# Proteome of cultured muscle stem cells from geriatric mice given a control GFP adenovirus (rows 1–274 of 2471)

Muscle stem cells (satellite cells) were isolated from the skeletal muscle of geriatric mice and cultured for 72 hours after infection with a control adenovirus that expresses GFP. In culture these cells activate, proliferate as myoblasts and start to differentiate. In aged animals the regenerative capacity of these stem cells declines, and the culture serves as the aged control for tests of restoring CPEB4, an RNA-binding protein that regulates translation through poly(A) tail length.

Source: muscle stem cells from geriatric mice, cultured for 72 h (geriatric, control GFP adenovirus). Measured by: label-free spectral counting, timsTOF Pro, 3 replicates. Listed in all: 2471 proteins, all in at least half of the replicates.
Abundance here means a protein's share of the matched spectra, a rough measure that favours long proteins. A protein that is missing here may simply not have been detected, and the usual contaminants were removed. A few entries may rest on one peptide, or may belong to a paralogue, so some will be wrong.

Ttn (Titin) | 1.2%
Myh9 (Myosin-9) | 1.1%
Flnc (Filamin-C) | 0.8%
Plec (Plectin) | 0.77%
Macf1 (Microtubule-actin cross-linking factor 1, isoforms 1/2/3/4) | 0.75%
Vim (Vimentin) | 0.72%
Actb (Actin, cytoplasmic 1) | 0.7%
Myh3 (Myosin-3) | 0.66%
Eef2 (Elongation factor 2) | 0.57%
Eno1 (Alpha-enolase) | 0.56%
Flna (Filamin-A) | 0.55%
Atp5f1b (ATP synthase F(1) complex catalytic subunit beta, mitochondrial) | 0.55%
Vcp (Transitional endoplasmic reticulum ATPase) | 0.54%
Tln1 (Talin-1) | 0.53%
Eef1a1 (Elongation factor 1-alpha 1) | 0.48%
Nes (Nestin) | 0.48%
Dync1h1 (Cytoplasmic dynein 1 heavy chain 1) | 0.47%
Sptan1 (Spectrin alpha chain, non-erythrocytic 1) | 0.46%
Gapdh (Glyceraldehyde-3-phosphate dehydrogenase) | 0.44%
Hspa8 (Heat shock cognate 71 kDa protein) | 0.44%
Des (Desmin) | 0.43%
Pkm (Pyruvate kinase PKM) | 0.39%
Actn1 (Alpha-actinin-1) | 0.39%
Hspd1 (60 kDa heat shock protein, mitochondrial) | 0.36%
Sptbn1 (Spectrin beta chain, non-erythrocytic 1) | 0.36%
Hsp90ab1 (Heat shock protein HSP 90-beta) | 0.35%
Msn (Moesin) | 0.35%
Map1b (Microtubule-associated protein 1B) | 0.35%
Hsp90aa1 (Heat shock protein HSP 90-alpha) | 0.35%
Hspa5 (Endoplasmic reticulum chaperone BiP) | 0.35%
Actn4 (Alpha-actinin-4) | 0.33%
Lmna (Prelamin-A/C) | 0.31%
Hsp90b1 (Endoplasmin) | 0.31%
Fasn (Fatty acid synthase) | 0.3%
Aldoa (Fructose-bisphosphate aldolase A) | 0.29%
Atp5f1a (ATP synthase F(1) complex subunit alpha, mitochondrial) | 0.28%
Serpinh1 (Serpin H1) | 0.28%
Ywhae (14-3-3 protein epsilon) | 0.27%
Vcl (Vinculin) | 0.27%
Acta2 (Actin, aortic smooth muscle) | 0.27%
Pgk1 (Phosphoglycerate kinase 1) | 0.26%
Uba1 (Ubiquitin-like modifier-activating enzyme 1) | 0.26%
Cct2 (T-complex protein 1 subunit beta) | 0.25%
Mybbp1a (Myb-binding protein 1A) | 0.25%
Pdia3 (Protein disulfide-isomerase A3) | 0.24%
Cltc (Clathrin heavy chain 1) | 0.24%
Fn1 (Fibronectin) | 0.24%
P4hb (Protein disulfide-isomerase) | 0.24%
Actn3 (Alpha-actinin-3) | 0.24%
Myh1 (Myosin-1) | 0.24%
Tubb5 (Tubulin beta-5 chain) | 0.23%
Gsn (Gelsolin) | 0.23%
Cct5 (T-complex protein 1 subunit epsilon) | 0.23%
Hspa9 (Stress-70 protein, mitochondrial) | 0.23%
Ldha (L-lactate dehydrogenase A chain) | 0.22%
Anxa2 (Annexin A2) | 0.22%
Anxa6 (Annexin A6) | 0.21%
Ddx21 (Nucleolar RNA helicase 2) | 0.21%
Gdi2 (Rab GDP dissociation inhibitor beta) | 0.21%
Hnrnpk (Heterogeneous nuclear ribonucleoprotein K) | 0.21%
Gcn1 (Stalled ribosome sensor GCN1) | 0.2%
Eif4a1 (Eukaryotic initiation factor 4A-I) | 0.2%
Hnrnpa2b1 (Heterogeneous nuclear ribonucleoproteins A2/B1) | 0.2%
Myof (Myoferlin) | 0.2%
Npm1 (Nucleophosmin) | 0.2%
Tcp1 (T-complex protein 1 subunit alpha) | 0.2%
Ywhaz (14-3-3 protein zeta/delta) | 0.19%
Nme2 (Nucleoside diphosphate kinase B) | 0.19%
Vars1 (Valine--tRNA ligase) | 0.19%
Stip1 (Stress-induced-phosphoprotein 1) | 0.19%
Bin1 (Myc box-dependent-interacting protein 1) | 0.18%
Cct3 (T-complex protein 1 subunit gamma) | 0.18%
Myl6 (Myosin light polypeptide 6) | 0.18%
Iqgap1 (Ras GTPase-activating-like protein IQGAP1) | 0.18%
Ipo5 (Importin-5) | 0.18%
Hnrnpm (Heterogeneous nuclear ribonucleoprotein M) | 0.18%
Cnn3 (Calponin-3) | 0.18%
Aars1 (Alanine--tRNA ligase, cytoplasmic) | 0.18%
Cct6a (T-complex protein 1 subunit zeta) | 0.18%
Flnb (Filamin-B) | 0.18%
Aco2 (Aconitate hydratase, mitochondrial) | 0.18%
Eno3 (Beta-enolase) | 0.17%
Cct7 (T-complex protein 1 subunit eta) | 0.17%
Gpi (Glucose-6-phosphate isomerase) | 0.17%
G3bp1 (Ras GTPase-activating protein-binding protein 1) | 0.17%
H2ac4/H2ac6/H2ac7/… (Histone H2A type 1-B) | 0.17%
Eif3a (Eukaryotic translation initiation factor 3 subunit A) | 0.17%
Hsph1 (Heat shock protein 105 kDa) | 0.17%
Lrpprc (Leucine-rich PPR motif-containing protein, mitochondrial) | 0.17%
Ckb (Creatine kinase B-type) | 0.17%
Nme1 (Nucleoside diphosphate kinase A) | 0.17%
Hnrnpl (Heterogeneous nuclear ribonucleoprotein L) | 0.17%
Prpf8 (Pre-mRNA-processing-splicing factor 8) | 0.16%
Rtn4 (Reticulon-4) | 0.16%
Hyou1 (Hypoxia up-regulated protein 1) | 0.16%
Rpl5 (Large ribosomal subunit protein uL18) | 0.16%
Psmc3 (26S proteasome regulatory subunit 6A) | 0.16%
Hdlbp (Vigilin) | 0.16%
Rplp0 (Large ribosomal subunit protein uL10) | 0.16%
Cct4 (T-complex protein 1 subunit delta) | 0.16%
Cct8 (T-complex protein 1 subunit theta) | 0.16%
Ktn1 (Kinectin) | 0.16%
Tpm2 (Tropomyosin beta chain) | 0.16%
Eprs1 (Bifunctional glutamate/proline--tRNA ligase) | 0.16%
Ass1 (Argininosuccinate synthase) | 0.16%
Tubb2a (Tubulin beta-2A chain) | 0.15%
Sfpq (Splicing factor, proline- and glutamine-rich) | 0.15%
Pgam1 (Phosphoglycerate mutase 1) | 0.15%
Calu (Calumenin) | 0.15%
H4c1 (Histone H4) | 0.15%
Kpnb1 (Importin subunit beta-1) | 0.15%
Dhx9 (ATP-dependent RNA helicase A) | 0.15%
Pabpc1 (Polyadenylate-binding protein 1) | 0.15%
Hspa4 (Heat shock 70 kDa protein 4) | 0.14%
Ppia (Peptidyl-prolyl cis-trans isomerase A) | 0.14%
Gstp1 (Glutathione S-transferase P 1) | 0.14%
Syncrip (Heterogeneous nuclear ribonucleoprotein Q) | 0.14%
Kif5b (Kinesin-1 heavy chain) | 0.14%
Eif3e (Eukaryotic translation initiation factor 3 subunit E) | 0.14%
Ptbp1 (Polypyrimidine tract-binding protein 1) | 0.14%
Ddx5 (Probable ATP-dependent RNA helicase DDX5) | 0.14%
Rps3 (Small ribosomal subunit protein uS3) | 0.14%
Canx (Calnexin) | 0.14%
Psmd2 (26S proteasome non-ATPase regulatory subunit 2) | 0.14%
Eif4g1 (Eukaryotic translation initiation factor 4 gamma 1) | 0.13%
Ppp2r1a (Serine/threonine-protein phosphatase 2A 65 kDa regulatory subunit A alpha isoform) | 0.13%
Ncl (Nucleolin) | 0.13%
Ctnna1 (Catenin alpha-1) | 0.13%
Atic (Bifunctional purine biosynthesis protein ATIC) | 0.13%
Hadha (Trifunctional enzyme subunit alpha, mitochondrial) | 0.13%
Hnrnpa3 (Heterogeneous nuclear ribonucleoprotein A3) | 0.13%
Eif3c (Eukaryotic translation initiation factor 3 subunit C) | 0.13%
Lars1 (Leucine--tRNA ligase, cytoplasmic) | 0.13%
Tpi1 (Triosephosphate isomerase) | 0.13%
Cfl1 (Cofilin-1) | 0.13%
Snrnp200 (U5 small nuclear ribonucleoprotein 200 kDa helicase) | 0.13%
Rps7 (Small ribosomal subunit protein eS7) | 0.13%
Eef1g (Elongation factor 1-gamma) | 0.13%
Serbp1 (SERPINE1 mRNA-binding protein 1) | 0.12%
Mdh2 (Malate dehydrogenase, mitochondrial) | 0.12%
Mcm7 (DNA replication licensing factor MCM7) | 0.12%
Hnrnpa1 (Heterogeneous nuclear ribonucleoprotein A1) | 0.12%
Pdia4 (Protein disulfide-isomerase A4) | 0.12%
Rps15 (Small ribosomal subunit protein uS19) | 0.12%
Prdx6 (Peroxiredoxin-6) | 0.12%
Mvp (Major vault protein) | 0.12%
Nap1l4 (Nucleosome assembly protein 1-like 4) | 0.12%
Calr (Calreticulin) | 0.12%
Lmnb1 (Lamin-B1) | 0.12%
Hnrnpf (Heterogeneous nuclear ribonucleoprotein F) | 0.12%
Rpl3 (Large ribosomal subunit protein uL3) | 0.12%
Lgals1 (Galectin-1) | 0.12%
Snd1 (Staphylococcal nuclease domain-containing protein 1) | 0.12%
Capn2 (Calpain-2 catalytic subunit) | 0.12%
Iars1 (Isoleucine--tRNA ligase, cytoplasmic) | 0.12%
Akr1b1 (Aldo-keto reductase family 1 member B1) | 0.12%
Rpsa (Small ribosomal subunit protein uS2) | 0.12%
Psmc4 (26S proteasome regulatory subunit 6B) | 0.12%
Fkbp4 (Peptidyl-prolyl cis-trans isomerase FKBP4) | 0.12%
Rrbp1 (Ribosome-binding protein 1) | 0.11%
Rpl17 (Large ribosomal subunit protein uL22) | 0.11%
Map4 (Microtubule-associated protein 4) | 0.11%
Cad (Multifunctional protein CAD) | 0.11%
Rpl6 (Large ribosomal subunit protein eL6) | 0.11%
Prep (Prolyl endopeptidase) | 0.11%
Pfn1 (Profilin-1) | 0.11%
Ogdh (2-oxoglutarate dehydrogenase complex component E1) | 0.11%
Qars1 (Glutamine--tRNA ligase) | 0.11%
Psmd1 (26S proteasome non-ATPase regulatory subunit 1) | 0.11%
Ybx1 (Y-box-binding protein 1) | 0.11%
Psmd11 (26S proteasome non-ATPase regulatory subunit 11) | 0.11%
Tpr (Nucleoprotein TPR) | 0.11%
Eef1d (Elongation factor 1-delta) | 0.11%
Gstm1 (Glutathione S-transferase Mu 1) | 0.11%
Rps3a (Small ribosomal subunit protein eS1) | 0.11%
Wdr1 (WD repeat-containing protein 1) | 0.11%
H2bc7/H2bc14/H2bc3/… (Histone H2B type 1-F/J/L) | 0.11%
Immt (MICOS complex subunit Mic60) | 0.11%
Fh (Fumarate hydratase, mitochondrial) | 0.11%
Chd4 (Chromodomain-helicase-DNA-binding protein 4) | 0.11%
Acly (ATP-citrate synthase) | 0.11%
Myl4 (Myosin light chain 4) | 0.1%
Sf3b1 (Splicing factor 3B subunit 1) | 0.1%
Atp1a1 (Sodium/potassium-transporting ATPase subunit alpha-1) | 0.1%
Ywhab (14-3-3 protein beta/alpha) | 0.1%
Cand1 (Cullin-associated NEDD8-dissociated protein 1) | 0.1%
Usp5 (Ubiquitin carboxyl-terminal hydrolase 5) | 0.1%
Oat (Ornithine aminotransferase, mitochondrial) | 0.1%
Tagln2 (Transgelin-2) | 0.1%
Crip2 (Cysteine-rich protein 2) | 0.1%
Mcm4 (DNA replication licensing factor MCM4) | 0.1%
Etfa (Electron transfer flavoprotein subunit alpha, mitochondrial) | 0.1%
Nop58 (Nucleolar protein 58) | 0.1%
Nap1l1 (Nucleosome assembly protein 1-like 1) | 0.1%
Eftud2 (116 kDa U5 small nuclear ribonucleoprotein component) | 0.1%
Psmc6 (26S proteasome regulatory subunit 10B) | 0.1%
Tubb6 (Tubulin beta-6 chain) | 0.1%
Tagln (Transgelin) | 0.1%
Tuba1a (Tubulin alpha-1A chain) | 0.1%, seen in 2 of 3
Atp5pd (ATP synthase peripheral stalk subunit d, mitochondrial) | 0.099%
Rps4x (Small ribosomal subunit protein eS4) | 0.099%
Nudc (Nuclear migration protein nudC) | 0.099%
Ncam1 (Neural cell adhesion molecule 1) | 0.099%
Trim28 (Transcription intermediary factor 1-beta) | 0.099%
Arf3/Arf1 (ADP-ribosylation factor 3) | 0.098%
Ddx1 (ATP-dependent RNA helicase DDX1) | 0.098%
Anxa1 (Annexin A1) | 0.098%
Strap (Serine-threonine kinase receptor-associated protein) | 0.097%
Myl12b (Myosin regulatory light chain 12B) | 0.096%
Caprin1 (Caprin-1) | 0.096%
Pgd (6-phosphogluconate dehydrogenase, decarboxylating) | 0.096%
Gart (Trifunctional purine biosynthetic protein adenosine-3) | 0.096%
Uqcrc2 (Cytochrome b-c1 complex subunit 2, mitochondrial) | 0.095%
Mcm3 (DNA replication licensing factor MCM3) | 0.095%
Copb1 (Coatomer subunit beta) | 0.093%
Rpn1 (Dolichyl-diphosphooligosaccharide--protein glycosyltransferase subunit 1) | 0.093%
Dars1 (Aspartate--tRNA ligase, cytoplasmic) | 0.093%
Nedd4 (E3 ubiquitin-protein ligase NEDD4) | 0.092%
Psmc1 (26S proteasome regulatory subunit 4) | 0.092%
Eif3l (Eukaryotic translation initiation factor 3 subunit L) | 0.092%
Numa1 (Nuclear mitotic apparatus protein 1) | 0.092%
Xpo1 (Exportin-1) | 0.092%
Ddb1 (DNA damage-binding protein 1) | 0.092%
Ywhag (14-3-3 protein gamma) | 0.091%
Ganab (Neutral alpha-glucosidase AB) | 0.09%
Pdcd6ip (Programmed cell death 6-interacting protein) | 0.09%
Nsun2 (RNA cytosine C(5)-methyltransferase NSUN2) | 0.09%
Hmgb1 (High mobility group protein B1) | 0.089%
Dnm1l (Dynamin-1-like protein) | 0.089%
Pa2g4 (Proliferation-associated protein 2G4) | 0.088%
Naca (Nascent polypeptide-associated complex subunit alpha, muscle-specific form) | 0.088%
Pdhb (Pyruvate dehydrogenase E1 component subunit beta, mitochondrial) | 0.087%
Rps21 (Small ribosomal subunit protein eS21) | 0.087%
Matr3 (Matrin-3) | 0.087%
Gmps (GMP synthase [glutamine-hydrolyzing]) | 0.087%
Rdx (Radixin) | 0.087%
Cap1 (Adenylyl cyclase-associated protein 1) | 0.086%
Ppid (Peptidyl-prolyl cis-trans isomerase D) | 0.086%
Prdx1 (Peroxiredoxin-1) | 0.086%
Lap3 (Cytosol aminopeptidase) | 0.086%
Hspb1 (Heat shock protein beta-1) | 0.086%
Lmnb2 (Lamin-B2) | 0.086%
Mthfd1l (Monofunctional C1-tetrahydrofolate synthase, mitochondrial) | 0.086%
Cops4 (COP9 signalosome complex subunit 4) | 0.086%
Rps2 (Small ribosomal subunit protein uS5) | 0.085%
Aldh2 (Aldehyde dehydrogenase, mitochondrial) | 0.085%
Ahcy (Adenosylhomocysteinase) | 0.084%
Psmb1 (Proteasome subunit beta type-1) | 0.084%
Cse1l (Exportin-2) | 0.084%
Shmt2 (Serine hydroxymethyltransferase, mitochondrial) | 0.084%
Ctps1 (CTP synthase 1) | 0.084%
Rpl7 (Large ribosomal subunit protein uL30) | 0.084%
Dstn (Destrin) | 0.084%
Myh10 (Myosin-10) | 0.084%
Tpt1 (Translationally-controlled tumor protein) | 0.083%
Pdia6 (Protein disulfide-isomerase A6) | 0.083%
Rpl10a (Large ribosomal subunit protein uL1) | 0.083%
Psmc2 (26S proteasome regulatory subunit 7) | 0.083%
Acadl (Long-chain specific acyl-CoA dehydrogenase, mitochondrial) | 0.083%
Cars1 (Cysteine--tRNA ligase, cytoplasmic) | 0.083%
Hnrnpu (Heterogeneous nuclear ribonucleoprotein U) | 0.082%
Slc3a2 (Amino acid transporter heavy chain SLC3A2) | 0.081%
Ppp1ca (Serine/threonine-protein phosphatase PP1-alpha catalytic subunit) | 0.081%
Ckap4 (Cytoskeleton-associated protein 4) | 0.081%
Cdc42 (Cell division control protein 42 homolog) | 0.081%
Atp2a2 (Sarcoplasmic/endoplasmic reticulum calcium ATPase 2) | 0.081%
Septin9 (Septin-9) | 0.081%
Vapa (Vesicle-associated membrane protein-associated protein A) | 0.081%
Hnrnpc (Heterogeneous nuclear ribonucleoproteins C1/C2) | 0.081%
Rpl4 (Large ribosomal subunit protein uL4) | 0.081%
Ppa1 (Inorganic pyrophosphatase) | 0.081%
Glrx3 (Glutaredoxin-3) | 0.08%
Copg1 (Coatomer subunit gamma-1) | 0.08%
Dhx15 (ATP-dependent RNA helicase DHX15) | 0.08%

The most abundant proteins are cytoskeletal, chaperone and glycolytic proteins together with muscle-lineage markers such as desmin, nestin and embryonic myosin (Myh3). Extracellular matrix proteins such as fibronectin and the collagen chaperone Serpin H1 are also prominent. Values are each protein's share of all spectra, not absolute amounts, and spectral counting favours very large proteins such as titin and plectin.